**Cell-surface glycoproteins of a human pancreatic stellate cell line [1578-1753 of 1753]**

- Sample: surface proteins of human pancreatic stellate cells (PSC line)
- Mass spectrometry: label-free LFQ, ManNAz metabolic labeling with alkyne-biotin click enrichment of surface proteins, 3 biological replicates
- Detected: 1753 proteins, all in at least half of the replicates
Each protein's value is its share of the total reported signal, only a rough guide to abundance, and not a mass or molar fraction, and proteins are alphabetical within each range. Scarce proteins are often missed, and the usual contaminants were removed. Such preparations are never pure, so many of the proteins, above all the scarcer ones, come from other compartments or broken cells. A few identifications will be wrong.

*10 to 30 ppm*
- ACO1 — usual location: cytoplasm and cytosol
- ADAMTS2 — usual location: secreted and extracellular space
- AMIGO2 — usual location: cell membrane and nucleus
- DENR — usual location: cytoplasm
- EFR3A — usual location: cell membrane and cytoplasm
- GOSR1 — usual location: Golgi
- HSPH1 — usual location: cytoplasm
- IGDCC4 — usual location: cell membrane
- IST1 — usual location: cytoplasmic vesicle and cytoplasm
- KLC2 — usual location: cytoplasm and cytoskeleton
- PRKAA1/PRKAA2 — usual location: cytoplasm and nucleus
- PYCR3 — usual location: cytoplasm
- TBL2
- TNS1 — usual location: cell surface and cell junction
- TPT1 — usual location: cytoplasm
- TRIP13
- WLS — usual location: Golgi and cytoplasmic vesicle membrane

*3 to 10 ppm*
- ACADSB — usual location: mitochondrion
- ADD3 — usual location: cytoplasm and cytoskeleton
- AFAP1 — usual location: cytoplasm and cytoskeleton
- AKAP13 — usual location: cytoplasm and cytosol
- AKR7A2/AKR7L — usual location: mitochondrion and Golgi
- AP2A2 — usual location: cell membrane and membrane
- ATP6V1A — usual location: cytoplasm and cytosol
- B4GALT4 — usual location: Golgi and secreted
- BTAF1 — usual location: nucleus
- BUB3 — usual location: nucleus and chromosome
- C1S — usual location: secreted and cell surface
- CAPN2 — usual location: cytoplasm and cell membrane
- CASP7 — usual location: cytoplasm and cytosol
- CAVIN2 — usual location: cytoplasm and cytosol
- CCDC127
- CCDC134 — usual location: endoplasmic reticulum and secreted
- CDK5 — usual location: cytoplasm and nucleus
- CHP1 — usual location: nucleus and cytoplasm
- CLSTN1 — usual location: postsynaptic cell membrane and endoplasmic reticulum
- CNOT1 — usual location: cytoplasm and p-body
- COG1 — usual location: Golgi
- COX20 — usual location: mitochondrion
- DHX36 — usual location: nucleus and cytoplasm
- DIAPH2 — usual location: cytoplasm and cytosol
- DNAAF5 — usual location: cytoplasm and dynein axonemal particle
- DNAJA2 — usual location: membrane
- DYNLT1 — usual location: Golgi and cytoplasm
- EEFSEC — usual location: cytoplasm and nucleus
- EGLN1/EGLN3 — usual location: cytoplasm and nucleus
- EIF2B4 — usual location: cytoplasm and cytosol
- EIF2S2 — usual location: cytoplasm and cytosol
- ELOVL5 — usual location: endoplasmic reticulum and cell projection
- EXOC5 — usual location: cytoplasm and midbody
- EXOC7 — usual location: cytoplasm and cytosol
- FCGRT — usual location: cell membrane and endosome membrane
- FIBP — usual location: nucleus and endomembrane system
- FKBP4 — usual location: cytoplasm and cytosol
- GOLGA2 — usual location: Golgi and endoplasmic reticulum
- GPNMB — usual location: cell membrane and melanosome membrane
- GPR68 — usual location: cell membrane
- GSTT2B/GSTT2 — usual location: cytoplasm and cytosol
- GTF2B — usual location: nucleus and chromosome
- HECTD3 — usual location: cytoplasm and perinuclear region
- HELZ — usual location: nucleus
- HLTF — usual location: cytoplasm and nucleus
- HNRNPD — usual location: nucleus and cytoplasm
- HTT — usual location: cytoplasm and nucleus
- IKBKB — usual location: cytoplasm and nucleus
- IRS2 — usual location: cytoplasm and cytosol
- ITPR2 — usual location: endoplasmic reticulum and cytoplasmic vesicle
- ITPR3 — usual location: endoplasmic reticulum and cytoplasmic vesicle
- ITPRID2 — usual location: cytoplasm
- KIAA0319L — usual location: cytoplasmic granule membrane and Golgi
- LAP3 — usual location: cytoplasm
- LIX1L
- LONP1 — usual location: mitochondrion
- LRCH4 — usual location: cell membrane
- MAP2K4 — usual location: cytoplasm and nucleus
- MBLAC2 — usual location: endoplasmic reticulum and cell membrane
- MCM7 — usual location: nucleus and chromosome
- MCTS1/MCTS2 — usual location: cytoplasm
- METTL15 — usual location: mitochondrion
- MFSD6 — usual location: membrane
- MINK1 — usual location: cytoplasm and postsynaptic density
- MMP17 — usual location: cell membrane and secreted
- MMS19 — usual location: nucleus and cytoplasm
- MPP1 — usual location: cell membrane and cell projection
- MVP — usual location: cytoplasm and nucleus
- MYO1D — usual location: cytoplasm and perikaryon
- NAP1L1 — usual location: nucleus and melanosome
- NCDN — usual location: cytoplasm and cytosol
- NKIRAS2 — usual location: cytoplasm
- NPR1 — usual location: membrane
- NUDT21 — usual location: nucleus and cytoplasm
- NUP214 — usual location: nucleus and nuclear pore complex
- OTUB1 — usual location: cytoplasm
- PEX3 — usual location: peroxisome
- PIK3R2
- PLTP — usual location: secreted and nucleus
- PMPCB — usual location: mitochondrion
- POMT1 — usual location: endoplasmic reticulum
- PPP2R2A/PPP2R2D
- PRKAG1
- PRKCI — usual location: cytoplasm and membrane
- PRPSAP2
- PSMC2 — usual location: cytoplasm
- PSMC5 — usual location: cytoplasm and nucleus
- PSMD3
- PTPN11 — usual location: cytoplasm and nucleus
- PTPRQ — usual location: cell projection and stereocilium
- PTRH2 — usual location: mitochondrion
- QARS1 — usual location: cytoplasm and cytosol
- QSOX2 — usual location: membrane and secreted
- RABL3
- RAPH1 — usual location: cell membrane and cell projection
- RDH14
- RFC5 — usual location: nucleus
- RHOBTB3 — usual location: Golgi
- RHOT2 — usual location: mitochondrion
- RIC8A — usual location: cytoplasm and cell cortex
- RIOK3 — usual location: cytoplasm
- RIPK1 — usual location: cytoplasm and cell membrane
- RMC1 — usual location: lysosome and late endosome membrane
- RNF114 — usual location: cytoplasm and nucleus
- RPL13A — usual location: cytoplasm
- RPTOR — usual location: lysosome and cytoplasm
- RTCA — usual location: nucleus and nucleoplasm
- RUVBL1 — usual location: nucleus and nucleoplasm
- SAR1B/SAR1A — usual location: endoplasmic reticulum and Golgi
- SCN9A — usual location: cell membrane and cell projection
- SEC22A — usual location: endoplasmic reticulum
- SEC24B — usual location: cytoplasmic vesicle and copii-coated vesicle membrane
- SEPTIN10 — usual location: cytoplasm and cytoskeleton
- SIK2 — usual location: cytoplasm and endoplasmic reticulum
- SKIC2 — usual location: nucleus and cytoplasm
- SLC25A1
- SLC25A25 — usual location: mitochondrion
- SLC25A46 — usual location: mitochondrion
- SLC25A51/SLC25A52 — usual location: mitochondrion
- SLC7A2 — usual location: cell membrane
- SLK — usual location: cytoplasm
- SNX9 — usual location: cytoplasmic vesicle membrane and cell membrane
- STX5 — usual location: endoplasmic reticulum and Golgi
- TAFAZZIN — usual location: mitochondrion and cytoplasm
- TCIRG1 — usual location: membrane
- TENM2 — usual location: cell membrane and presynaptic cell membrane
- TM9SF4 — usual location: membrane and Golgi
- TMEM120B — usual location: nucleus
- TMEM67 — usual location: cell membrane and endoplasmic reticulum
- TMEM68 — usual location: endoplasmic reticulum
- TMEM87A — usual location: cell membrane and Golgi
- TMTC1 — usual location: membrane and endoplasmic reticulum
- TMX3 — usual location: endoplasmic reticulum
- TNPO3 — usual location: nucleus and cytoplasm
- TNXB
- TRPM7 — usual location: cell membrane and cytoplasmic vesicle membrane
- TRPV2 — usual location: cell membrane and cytoplasm
- TSC1 — usual location: lysosome and cytoplasm
- TWF1 — usual location: cytoplasm and cytoskeleton
- TXNDC15 — usual location: cell projection and cilium membrane
- UBE2L3 — usual location: nucleus and cytoplasm
- UBXN6 — usual location: cytoplasm and cytosol
- UGCG — usual location: Golgi
- ULK1 — usual location: cytoplasm and cytosol
- VARS1
- VPS18 — usual location: late endosome membrane and lysosome
- VPS25 — usual location: cytoplasm and endosome membrane
- XPO5 — usual location: nucleus and cytoplasm
- XRCC5 — usual location: nucleus and nucleolus
- YBX1/YBX3 — usual location: cytoplasm and nucleus
- ZC3H15 — usual location: cytoplasm and nucleus

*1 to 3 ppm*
- CRYAB — usual location: cytoplasm and nucleus
- MAN1A1 — usual location: Golgi
- MRPS5 — usual location: mitochondrion
- OSGEPL1 — usual location: mitochondrion
- PIK3C3 — usual location: midbody and late endosome
- PTCH1 — usual location: cell membrane
- RICTOR — usual location: cell membrane and endoplasmic reticulum
- RRAS2 — usual location: cell membrane and Golgi